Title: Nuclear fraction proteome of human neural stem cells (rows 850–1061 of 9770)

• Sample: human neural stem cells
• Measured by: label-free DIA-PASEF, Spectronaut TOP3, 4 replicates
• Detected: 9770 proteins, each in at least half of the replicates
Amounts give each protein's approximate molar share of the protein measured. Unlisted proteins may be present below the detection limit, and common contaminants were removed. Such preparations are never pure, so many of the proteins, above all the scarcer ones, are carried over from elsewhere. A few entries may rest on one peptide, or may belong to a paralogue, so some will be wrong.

• PDAP1 28 kDa heat- and acid-stable phosphoprotein — 0.025%
• AGL Glycogen debranching enzyme — 0.025%, usual location: cytoplasm
• MEIS3P2 Putative homeobox protein Meis3-like 2 — 0.025%, usual location: nucleus
• IMMT MICOS complex subunit MIC60 — 0.025%, usual location: mitochondrion
• MCM6 DNA replication licensing factor MCM6 — 0.025%, usual location: nucleus and chromosome
• SCAF11 Protein SCAF11 — 0.025%, usual location: nucleus
• FRG1 Protein FRG1 — 0.025%, usual location: nucleus and cajal body
• PRPF31 U4/U6 small nuclear ribonucleoprotein Prp31 — 0.025%, usual location: nucleus and cajal body
• MTDH Protein LYRIC — 0.025%, usual location: endoplasmic reticulum and nucleus
• TEX10 Testis-expressed protein 10 — 0.025%, usual location: nucleus and nucleoplasm
• AGPAT4 1-acyl-sn-glycerol-3-phosphate acyltransferase delta — 0.025%, usual location: endoplasmic reticulum
• RSF1 Remodeling and spacing factor 1 — 0.025%, usual location: nucleus
• MYO5A Unconventional myosin-Va — 0.025%
• MAPK1 Mitogen-activated protein kinase 1 — 0.025%, usual location: cytoplasm and cytoskeleton
• NBN Nibrin — 0.025%, usual location: nucleus and chromosome
• CALU Calumenin — 0.025%, usual location: endoplasmic reticulum and Golgi
• SPCS3 Signal peptidase complex subunit 3 — 0.025%, usual location: endoplasmic reticulum
• KNOP1 Lysine-rich nucleolar protein 1 — 0.025%, usual location: nucleus and nucleolus
• DYNC1H1 Cytoplasmic dynein 1 heavy chain 1 — 0.025%, usual location: cytoplasm and cytoskeleton
• RCL1 RNA 3'-terminal phosphate cyclase-like protein — 0.025%, usual location: nucleus and nucleolus
• SYNE2 Nesprin-2 — 0.025%, usual location: nucleus and sarcoplasmic reticulum membrane
• RPS27 Small ribosomal subunit protein eS27 — 0.025%, usual location: cytoplasm and nucleus
• CSTF1 Cleavage stimulation factor subunit 1 — 0.025%, usual location: nucleus
• DNAJA2 DnaJ homolog subfamily A member 2 — 0.024%, usual location: membrane
• LRP1 Prolow-density lipoprotein receptor-related protein 1 — 0.024%, usual location: cell membrane and membrane
• ITGAV Integrin alpha-V — 0.024%, usual location: cell membrane and cell junction
• HNRNPH2 Heterogeneous nuclear ribonucleoprotein H2 — 0.024%, usual location: nucleus and nucleoplasm
• MYO1B Unconventional myosin-Ib — 0.024%
• PHF3 PHD finger protein 3 — 0.024%
• IWS1 Protein IWS1 homolog — 0.024%, usual location: nucleus
• MACF1 Microtubule-actin cross-linking factor 1, isoforms 1/2/3/4/5 — 0.024%, usual location: cytoplasm and cytoskeleton
• RFC1 Replication factor C subunit 1 — 0.024%, usual location: nucleus
• CADM1 Cell adhesion molecule 1 — 0.024%, usual location: cell membrane and synapse
• CNP 2',3'-cyclic-nucleotide 3'-phosphodiesterase — 0.024%, usual location: membrane and melanosome
• POLR2C DNA-directed RNA polymerase II subunit RPB3 — 0.024%, usual location: nucleus
• GTPBP4 GTP-binding protein 4 — 0.024%, usual location: nucleus and nucleolus
• CRB2 Protein crumbs homolog 2 — 0.024%, usual location: apical cell membrane and cytoplasm
• OSBPL8 Oxysterol-binding protein-related protein 8 — 0.024%, usual location: endoplasmic reticulum and nucleus
• ZNF326 DBIRD complex subunit ZNF326 — 0.024%, usual location: nucleus
• MT-ATP6 ATP synthase F(0) complex subunit a — 0.024%, usual location: mitochondrion
• P3H1 Prolyl 3-hydroxylase 1 — 0.024%, usual location: endoplasmic reticulum and secreted
• PRPF38B Pre-mRNA-splicing factor 38B — 0.024%, usual location: nucleus
• LSM14A Protein LSM14 homolog A — 0.024%, usual location: cytoplasm and p-body
• CORO1B Coronin-1B — 0.024%, usual location: cytoplasm and cytoskeleton
• YLPM1 YLP motif-containing protein 1 — 0.024%, usual location: nucleus
• CLTA Clathrin light chain A — 0.024%, usual location: cytoplasmic vesicle membrane and membrane
• PCMT1 Protein-L-isoaspartate(D-aspartate) O-methyltransferase — 0.024%, usual location: cytoplasm and cytosol
• NUP50 Nuclear pore complex protein Nup50 — 0.024%, usual location: nucleus and nuclear pore complex
• SNRPC U1 small nuclear ribonucleoprotein C — 0.024%, usual location: nucleus
• GMPS GMP synthase [glutamine-hydrolyzing] — 0.024%, usual location: cytoplasm and cytosol
• CEBPZ CCAAT/enhancer-binding protein zeta — 0.024%, usual location: nucleus
• VAPA Vesicle-associated membrane protein-associated protein A — 0.024%, usual location: endoplasmic reticulum and cell membrane
• CHTOP Chromatin target of PRMT1 protein — 0.024%, usual location: nucleus and nucleolus
• PGAM1 Phosphoglycerate mutase 1 — 0.024%
• PPP2CA Serine/threonine-protein phosphatase 2A catalytic subunit alpha isoform — 0.024%, usual location: cytoplasm and nucleus
• CSTF2 Cleavage stimulation factor subunit 2 — 0.024%, usual location: nucleus
• CKAP2 Cytoskeleton-associated protein 2 — 0.024%, usual location: cytoplasm and cytoskeleton
• HMGN4 High mobility group nucleosome-binding domain-containing protein 4 — 0.024%, usual location: nucleus
• PPWD1 Peptidylprolyl isomerase domain and WD repeat-containing protein 1 — 0.024%, usual location: nucleus
• CCDC47 PAT complex subunit CCDC47 — 0.024%, usual location: endoplasmic reticulum and rough endoplasmic reticulum membrane
• TRIR Telomerase RNA component interacting RNase — 0.024%
• IDH1 Isocitrate dehydrogenase [NADP] cytoplasmic — 0.023%, usual location: cytoplasm and cytosol
• STT3A Dolichyl-diphosphooligosaccharide--protein glycosyltransferase subunit STT3A — 0.023%, usual location: endoplasmic reticulum
• TMEM258 Dolichyl-diphosphooligosaccharide--protein glycosyltransferase subunit TMEM258 — 0.023%, usual location: membrane and endoplasmic reticulum
• ITGA5 Integrin alpha-5 — 0.023%, usual location: cell membrane and cell junction
• SH3PXD2B SH3 and PX domain-containing protein 2B — 0.023%, usual location: cytoplasm and cell projection
• TRA2A Transformer-2 protein homolog alpha — 0.023%, usual location: nucleus
• PSMA6 Proteasome subunit alpha type-6 — 0.023%, usual location: cytoplasm and nucleus
• NUP62 Nuclear pore glycoprotein p62 — 0.023%, usual location: nucleus and nuclear pore complex
• ZNF24 Zinc finger protein 24 — 0.023%, usual location: nucleus
• CCT7 T-complex protein 1 subunit eta — 0.023%, usual location: cytoplasm
• TAGLN Transgelin — 0.023%, usual location: cytoplasm
• PRPF38A Pre-mRNA-splicing factor 38A — 0.023%, usual location: nucleus
• TTI2 TELO2-interacting protein 2 — 0.023%
• ASH2L Set1/Ash2 histone methyltransferase complex subunit ASH2 — 0.023%, usual location: nucleus
• LSM3 U6 snRNA-associated Sm-like protein LSm3 — 0.023%, usual location: nucleus
• GALNT17 Polypeptide N-acetylgalactosaminyltransferase 17 — 0.023%, usual location: Golgi
• CDK2 Cyclin-dependent kinase 2 — 0.023%, usual location: cytoplasm and cytoskeleton
• ATP5MF ATP synthase F(0) complex subunit f, mitochondrial — 0.023%, usual location: mitochondrion
• EXOSC6 Exosome complex component MTR3 — 0.023%, usual location: cytoplasm and nucleus
• TCP1 T-complex protein 1 subunit alpha — 0.023%, usual location: cytoplasm and cytosol
• EXOSC7 Exosome complex component RRP42 — 0.023%, usual location: nucleus and nucleolus
• ZMYND8 MYND-type zinc finger-containing chromatin reader ZMYND8 — 0.023%, usual location: nucleus and chromosome
• EFHD2 EF-hand domain-containing protein D2 — 0.023%, usual location: membrane raft
• DACH1 Dachshund homolog 1 — 0.023%, usual location: nucleus
• RAC1 Ras-related C3 botulinum toxin substrate 1 — 0.023%, usual location: cell membrane and melanosome
• AIFM1 Apoptosis-inducing factor 1, mitochondrial — 0.023%, usual location: mitochondrion and cytoplasm
• CAPZA2 F-actin-capping protein subunit alpha-2 — 0.023%
• CCT5 T-complex protein 1 subunit epsilon — 0.023%, usual location: cytoplasm and cytoskeleton
• TNPO1 Transportin-1 — 0.023%, usual location: cytoplasm and nucleus
• CORO1A Coronin-1A — 0.023%, usual location: cytoplasm and cytoskeleton
• CD47 Leukocyte surface antigen CD47 — 0.023%, usual location: cell membrane
• UTP3 Something about silencing protein 10 — 0.023%, usual location: nucleus and nucleolus
• MPG DNA-3-methyladenine glycosylase — 0.023%, usual location: cytoplasm and mitochondrion
• SLC25A1 Tricarboxylate transport protein, mitochondrial — 0.023%, usual location: mitochondrion
• CASK Peripheral plasma membrane protein CASK — 0.023%, usual location: nucleus and cytoplasm
• WDR36 WD repeat-containing protein 36 — 0.023%, usual location: nucleus and nucleolus
• RBM12B RNA-binding protein 12B — 0.023%
• MDN1 Midasin — 0.023%, usual location: nucleus and nucleolus
• EXOSC8 Exosome complex component RRP43 — 0.023%, usual location: cytoplasm and nucleus
• UGGT1 UDP-glucose:glycoprotein glucosyltransferase 1 — 0.023%, usual location: endoplasmic reticulum
• MECP2 Methyl-CpG-binding protein 2 — 0.022%, usual location: nucleus
• IPO7 Importin-7 — 0.022%, usual location: cytoplasm and nucleus
• NIPSNAP1 Protein NipSnap homolog 1 — 0.022%, usual location: mitochondrion
• ADH5 Alcohol dehydrogenase class-3 — 0.022%, usual location: cytoplasm
• LAMC1 Laminin subunit gamma-1 — 0.022%, usual location: secreted and extracellular space
• WDR3 WD repeat-containing protein 3 — 0.022%, usual location: nucleus and nucleolus
• ANXA5 Annexin A5 — 0.022%
• EPB41L5 Band 4.1-like protein 5 — 0.022%, usual location: cytoplasm and cell junction
• CAP1 Adenylyl cyclase-associated protein 1 — 0.022%, usual location: cell membrane
• COL18A1 Collagen alpha-1(XVIII) chain — 0.022%, usual location: secreted and extracellular space
• RPL13A Large ribosomal subunit protein uL13 — 0.022%, usual location: cytoplasm
• ANAPC7 Anaphase-promoting complex subunit 7 — 0.022%, usual location: cytoplasm and cytoskeleton
• SMC6 Structural maintenance of chromosomes protein 6 — 0.022%, usual location: nucleus and chromosome
• TBL3 Transducin beta-like protein 3 — 0.022%, usual location: nucleus and nucleolus
• EIF3J Eukaryotic translation initiation factor 3 subunit J — 0.022%, usual location: cytoplasm
• BRD2 Bromodomain-containing protein 2 — 0.022%, usual location: nucleus and chromosome
• ALDH2 Aldehyde dehydrogenase, mitochondrial — 0.022%, usual location: mitochondrion
• DHCR7 7-dehydrocholesterol reductase — 0.022%, usual location: endoplasmic reticulum
• MIB1 E3 ubiquitin-protein ligase MIB1 — 0.022%, usual location: cytoplasm and cytoskeleton
• TRIP12 E3 ubiquitin-protein ligase TRIP12 — 0.022%, usual location: nucleus and nucleoplasm
• PRAF2 PRA1 family protein 2 — 0.022%, usual location: endosome membrane
• RPS10 Small ribosomal subunit protein eS10 — 0.022%, usual location: cytoplasm and nucleus
• LUC7L Putative RNA-binding protein Luc7-like 1 — 0.022%
• AHCY Adenosylhomocysteinase — 0.022%, usual location: cytoplasm and melanosome
• RAB2A Ras-related protein Rab-2A — 0.022%, usual location: endoplasmic reticulum and melanosome
• KIF2C Kinesin-like protein KIF2C — 0.022%, usual location: cytoplasm and cytoskeleton
• NDUFS2 NADH dehydrogenase [ubiquinone] iron-sulfur protein 2, mitochondrial — 0.022%, usual location: mitochondrion
• UTP4 U3 small nucleolar RNA-associated protein 4 homolog — 0.022%, usual location: nucleus and nucleolus
• PAF1 RNA polymerase II-associated factor 1 homolog — 0.022%, usual location: nucleus
• MCTS1 Malignant T-cell-amplified sequence 1 — 0.021%, usual location: cytoplasm
• ACSL3 Fatty acid CoA ligase Acsl3 — 0.021%, usual location: mitochondrion and peroxisome
• ATP5F1D ATP synthase F(1) complex subunit delta, mitochondrial — 0.021%, usual location: mitochondrion
• TMX4 Thioredoxin-related transmembrane protein 4 — 0.021%, usual location: nucleus and endoplasmic reticulum
• HSPA4 Heat shock 70 kDa protein 4 — 0.021%, usual location: cytoplasm
• CECR2 Chromatin remodeling regulator CECR2 — 0.021%, usual location: nucleus
• EPB41L2 Band 4.1-like protein 2 — 0.021%, usual location: cytoplasm and cytoskeleton
• EIF5A Eukaryotic translation initiation factor 5A-1 — 0.021%, usual location: cytoplasm and nucleus
• RCOR2 REST corepressor 2 — 0.021%, usual location: nucleus
• PDHB Pyruvate dehydrogenase E1 component subunit beta, mitochondrial — 0.021%, usual location: mitochondrion
• NIPBL Nipped-B-like protein — 0.021%, usual location: nucleus and chromosome
• SEPHS1 Selenide, water dikinase 1 — 0.021%, usual location: cell membrane and nucleus
• RAB21 Ras-related protein Rab-21 — 0.021%, usual location: endoplasmic reticulum and Golgi
• SREK1 Splicing regulatory glutamine/lysine-rich protein 1 — 0.021%, usual location: nucleus
• TMED5 Transmembrane emp24 domain-containing protein 5 — 0.021%, usual location: endoplasmic reticulum and Golgi
• UBE2S Ubiquitin-conjugating enzyme E2 S — 0.021%
• STRBP Spermatid perinuclear RNA-binding protein — 0.021%, usual location: cytoplasm
• AP2A2 AP-2 complex subunit alpha-2 — 0.021%, usual location: cell membrane and membrane
• INTS1 Integrator complex subunit 1 — 0.021%, usual location: nucleus
• PHF14 PHD finger protein 14 — 0.021%, usual location: nucleus and chromosome
• KIFC1 Kinesin-like protein KIFC1 — 0.021%, usual location: nucleus and cytoplasm
• ITPRID2 Protein ITPRID2 — 0.021%, usual location: cytoplasm
• UFD1 Ubiquitin recognition factor in ER-associated degradation protein 1 — 0.021%, usual location: nucleus and cytoplasm
• GTPBP1 GTP-binding protein 1 — 0.021%, usual location: cytoplasm
• GNG2 Guanine nucleotide-binding protein G(I)/G(S)/G(O) subunit gamma-2 — 0.021%, usual location: cell membrane
• POGLUT1 Protein O-glucosyltransferase 1 — 0.021%, usual location: endoplasmic reticulum
• MYL6 Myosin light polypeptide 6 — 0.021%
• EIF2AK2 Interferon-induced, double-stranded RNA-activated protein kinase — 0.021%, usual location: cytoplasm and nucleus
• ABL2 Tyrosine-protein kinase ABL2 — 0.021%, usual location: cytoplasm and cytoskeleton
• COPB2 Coatomer subunit beta' — 0.021%, usual location: cytoplasm and cytosol
• SAP30BP SAP30-binding protein — 0.021%, usual location: nucleus
• KTN1 Kinectin — 0.021%, usual location: endoplasmic reticulum
• TRRAP Transformation/transcription domain-associated protein — 0.021%, usual location: nucleus
• KRAS GTPase KRas — 0.021%, usual location: cell membrane and endomembrane system
• RPL8 Large ribosomal subunit protein uL2 — 0.021%, usual location: cytoplasm
• EXOSC5 Exosome complex component RRP46 — 0.021%, usual location: nucleus and nucleolus
• EEF1A2 Elongation factor 1-alpha 2 — 0.021%, usual location: endoplasmic reticulum
• AAAS Aladin — 0.021%, usual location: nucleus and nuclear pore complex
• ZC3H14 Zinc finger CCCH domain-containing protein 14 — 0.021%, usual location: nucleus and cytoplasm
• TMEM167A Protein kish-A — 0.021%, usual location: Golgi
• NOSIP Nitric oxide synthase-interacting protein — 0.021%, usual location: cytoplasm and nucleus
• PCGF2 Polycomb group RING finger protein 2 — 0.021%, usual location: nucleus
• BCL7C B-cell CLL/lymphoma 7 protein family member C — 0.021%
• UQCRC1 Cytochrome b-c1 complex subunit 1, mitochondrial — 0.021%, usual location: mitochondrion
• EXOSC10 Exosome complex component 10 — 0.021%, usual location: cytoplasm and nucleus
• CHAF1B Chromatin assembly factor 1 subunit B — 0.021%, usual location: nucleus and cytoplasm
• THY1 Thy-1 membrane glycoprotein — 0.021%, usual location: cell membrane
• PRKRA Interferon-inducible double-stranded RNA-dependent protein kinase activator A — 0.021%, usual location: cytoplasm and perinuclear region
• CEP170 Centrosomal protein of 170 kDa — 0.021%, usual location: cytoplasm and cytoskeleton
• GGH Gamma-glutamyl hydrolase — 0.021%, usual location: secreted and extracellular space
• PIAS4 E3 SUMO-protein ligase PIAS4 — 0.021%, usual location: nucleus and pml body
• NOL7 U3 small nucleolar RNA-associated protein NOL7 — 0.021%, usual location: nucleus and nucleolus
• RBM34 RNA-binding protein 34 — 0.021%, usual location: nucleus and nucleolus
• PGRMC2 Membrane-associated progesterone receptor component 2 — 0.021%, usual location: membrane and nucleus
• BRIX1 Ribosome biogenesis protein BRX1 homolog — 0.021%, usual location: nucleus and nucleolus
• SEPTIN2 Septin-2 — 0.021%, usual location: cytoplasm and cytoskeleton
• CWC15 Spliceosome-associated protein CWC15 homolog — 0.021%, usual location: nucleus
• DARS2 Aspartate--tRNA ligase, mitochondrial — 0.021%, usual location: mitochondrion
• RBM22 Pre-mRNA-splicing factor RBM22 — 0.021%, usual location: nucleus and cytoplasm
• GPX8 Probable glutathione peroxidase 8 — 0.02%, usual location: membrane
• SUZ12 Polycomb protein SUZ12 — 0.02%, usual location: nucleus
• RCOR1 REST corepressor 1 — 0.02%, usual location: nucleus
• SP3 Transcription factor Sp3 — 0.02%, usual location: nucleus and pml body
• ZNF512 Zinc finger protein 512 — 0.02%, usual location: nucleus
• POLR2A DNA-directed RNA polymerase II subunit RPB1 — 0.02%, usual location: nucleus and cytoplasm
• XAB2 Pre-mRNA-splicing factor SYF1 — 0.02%, usual location: nucleus
• LUZP1 Leucine zipper protein 1 — 0.02%, usual location: cytoplasm and cytoskeleton
• USP48 Ubiquitin carboxyl-terminal hydrolase 48 — 0.02%, usual location: cytoplasm and nucleus
• RNF2 E3 ubiquitin-protein ligase RING2 — 0.02%, usual location: nucleus and cytoplasm
• PAXX Protein PAXX — 0.02%, usual location: nucleus and chromosome
• PPP1R10 Serine/threonine-protein phosphatase 1 regulatory subunit 10 — 0.02%, usual location: nucleus and chromosome
• PAFAH1B1 Platelet-activating factor acetylhydrolase IB subunit beta — 0.02%, usual location: cytoplasm and cytoskeleton
• KRT19 Keratin, type I cytoskeletal 19 — 0.02%
• TCEA1 Transcription elongation factor A protein 1 — 0.02%, usual location: nucleus
• TUFM Elongation factor Tu, mitochondrial — 0.02%, usual location: mitochondrion
• ERLIN1 Erlin-1 — 0.02%, usual location: endoplasmic reticulum
• CLIC4 Chloride intracellular channel protein 4 — 0.02%, usual location: cytoplasm and cytoskeleton
• RAD23B UV excision repair protein RAD23 homolog B — 0.02%, usual location: nucleus and cytoplasm
• PRDX1 Peroxiredoxin-1 — 0.02%, usual location: cytoplasm and melanosome
• SMPD4 Sphingomyelin phosphodiesterase 4 — 0.02%, usual location: endoplasmic reticulum and Golgi
• ARHGEF2 Rho guanine nucleotide exchange factor 2 — 0.02%, usual location: cytoplasm and cytoskeleton
• GTF3C5 General transcription factor 3C polypeptide 5 — 0.02%, usual location: nucleus